**Xenopus tropicalis dpp3 – Dipeptidyl peptidase 3 [F7DZ42]**

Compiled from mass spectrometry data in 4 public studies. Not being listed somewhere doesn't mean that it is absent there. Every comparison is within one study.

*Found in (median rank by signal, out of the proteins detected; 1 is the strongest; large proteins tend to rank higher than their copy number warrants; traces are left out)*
stratum corneum | no. 84 of 290 (1 study)
embryo | no. 230 of 1900 (1 study)
toe tip with claw | no. 380 of 2100 (1 study)
toe tip | no. 430 of 2300 (1 study)
back skin | no. 500 of 2100 (1 study)

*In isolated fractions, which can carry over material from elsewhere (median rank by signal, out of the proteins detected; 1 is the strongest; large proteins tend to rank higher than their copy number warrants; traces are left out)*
skin, stratum corneum | no. 100 of 1200 (1 study)